== yajQ, Nucleotide-binding protein YajQ in Escherichia coli ==

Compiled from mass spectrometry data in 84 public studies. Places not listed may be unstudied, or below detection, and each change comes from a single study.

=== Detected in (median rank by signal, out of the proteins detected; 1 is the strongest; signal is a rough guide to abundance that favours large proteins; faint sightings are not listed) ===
cultured cells (Escherichia coli with Escherichia phage hildybeyeler) — #200 of 2400 (1 study)
cultured cells (Escherichia coli with Eggerthella lenta) — #180 of 1300 (1 study)
biofilm — #240 of 2100 (2 studies, 140 to 330)
cultured cells (Escherichia coli with Escherichia virus T7) — #310 of 2700 (1 study)
cultured cells — #250 of 1600 (72 studies, middle half 200 to 300)
cultured cells (Escherichia coli with Piromyces finnis) — #330 of 1600 (1 study)
adhered cells — #340 of 1000 (1 study)
SNU-C5 cells (Homo sapiens with Escherichia coli) — #4500 of 9100 (1 study)

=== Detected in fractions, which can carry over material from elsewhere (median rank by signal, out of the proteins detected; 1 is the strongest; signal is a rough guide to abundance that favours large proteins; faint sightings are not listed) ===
cultured cells, soluble fraction — #180 of 2100 (1 study)
cultured cells, ribosomes — #130 of 660 (1 study)
cultured cells, Tris-soluble fraction — #180 of 830 (1 study)
cultured cells, OOPS interphase — #220 of 1100 (1 study)
cultured cells, 20S particles — #240 of 1100 (1 study)
cultured cells, insoluble fraction — #350 of 2000 (2 studies, 250 to 460)
culture medium (Escherichia phage lambda with Escherichia coli) — #310 of 1500 (1 study)
cultured cells, inclusion bodies — #320 of 1100 (1 study)
cultured cells, protein aggregates — #480 of 2400 (1 study)

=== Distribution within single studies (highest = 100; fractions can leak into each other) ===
fractions of cultured cells: Tris-soluble fraction 100, Tris/Triton X-100-soluble fraction 26

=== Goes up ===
EPEC-1 infection (2 h) vs uninfected — human SNU-C5 colorectal cancer cells — 80x (n=2)
EPEC-2 infection (2 h) vs uninfected — human SNU-C5 colorectal cancer cells — 66x (n=2)
EPEC-1 TirAA infection (2 h) vs uninfected — human SNU-C5 colorectal cancer cells — 98x (n=2)

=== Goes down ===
periplasmic hGH production (OmpA signal peptide) vs empty vector — Escherichia coli W3110 Δrha cells carrying a rhamnose-inducible expression vector, grown in LB — 2.7x (n=3)
periplasmic hGH production (PhoA signal peptide) vs empty vector — Escherichia coli W3110 Δrha cells carrying a rhamnose-inducible expression vector, grown in LB — 2.3x (n=3)
hfq deletion vs wild type — Escherichia coli K-12 MG1655 cells grown in Gutnick minimal medium and nitrogen-starved for 24 h — 1.9x (n=3)
5x rnpA49 amplification vs rnpA49 parent, both at 40 C — Escherichia coli K-12 MG1655 cultures — 1.5x (n=2)
evolved K4Me1 vs K4e parental strain, during mevalonate production — engineered formatotrophic Escherichia coli K4 strains carrying the mevalonate pathway plasmid — 1.6x (n=4)
evolved K4Me2 vs K4e parental strain, during mevalonate production — engineered formatotrophic Escherichia coli K4 strains carrying the mevalonate pathway plasmid — 2.4x (n=4)

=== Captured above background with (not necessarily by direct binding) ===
PL4 probe enrichment vs DMSO — probe-labelled proteins enriched from live Escherichia coli K12 ΔpdxJ cells — 2.3x (n=3)
PL5 probe enrichment vs DMSO — probe-labelled proteins enriched from live Escherichia coli K12 ΔpdxJ cells — 5.6x (n=3)
PL7 probe enrichment vs DMSO — probe-labelled proteins enriched from live Escherichia coli K12 ΔpdxJ cells — 3.2x (n=3)
PL8 probe enrichment vs DMSO — probe-labelled proteins enriched from live Escherichia coli K12 ΔpdxJ cells — 6.5x (n=3)
PL10 probe enrichment vs DMSO — probe-labelled proteins enriched from live Escherichia coli K12 ΔpdxJ cells — 3x (n=3)

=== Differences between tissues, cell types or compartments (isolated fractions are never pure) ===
Tris/Triton X-100-soluble fraction vs Tris-soluble fraction — Escherichia coli K-12 MG1655 cells grown in LB to early stationary phase — 2.6x lower (n=3)
outer membrane vesicles vs parent whole bacteria — Escherichia coli cultured cells — 4.5x lower (n=3)